PDE3A – phosphodiesterase 3A, cGMP-inhibited in Sus scrofa

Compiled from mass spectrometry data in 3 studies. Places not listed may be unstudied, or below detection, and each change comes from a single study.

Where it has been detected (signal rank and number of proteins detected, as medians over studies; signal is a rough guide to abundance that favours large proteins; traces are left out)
heart left ventricle	rank 1500 of 3500 (1 study)
heart	rank 1400 of 2400 (1 study)
left ventricle	rank 2400 of 5000 (1 study)
right ventricle	rank 2500 of 5000 (1 study)
right atrium	rank 2800 of 5200 (1 study)